DNAJC7, DnaJ heat shock protein family (Hsp40) member C7, Chlorocebus sabaeus

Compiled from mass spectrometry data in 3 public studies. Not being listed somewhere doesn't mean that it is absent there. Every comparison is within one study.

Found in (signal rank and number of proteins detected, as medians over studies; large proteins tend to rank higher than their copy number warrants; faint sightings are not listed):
COS-7 cells	rank 1600 of 7900 (1 study)
Vero E6 cells	rank 1800 of 6100 (1 study)
Vero E6 cells (Chlorocebus sabaeus with Severe acute respiratory syndrome coronavirus 2)	rank 2300 of 5300 (2 studies, 1700 to 2800)